# VIT_14s0060g01930 – Large ribosomal subunit protein uL15/eL18 domain-containing protein in Vitis vinifera [A5BIA1]

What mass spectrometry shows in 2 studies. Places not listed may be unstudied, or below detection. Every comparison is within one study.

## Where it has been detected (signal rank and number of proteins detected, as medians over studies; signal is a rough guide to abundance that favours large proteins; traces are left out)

leaf petiole (Vitis vinifera with Grapevine red blotch virus) | #170 of 4000 (1 study)
leaf petiole | #210 of 3900 (1 study)
young leaf (Vitis vinifera with Grapevine red blotch virus) | #520 of 2400 (1 study)
young leaf | #610 of 2400 (1 study)
berry skin | #560 of 1000 (1 study)
berry skin (Vitis vinifera with Vitis berlandieri with Vitis riparia) | #660 of 1000 (1 study)
leaf | #1900 of 2900 (1 study)
leaf (Vitis vinifera with Grapevine red blotch virus) | #2000 of 3000 (1 study)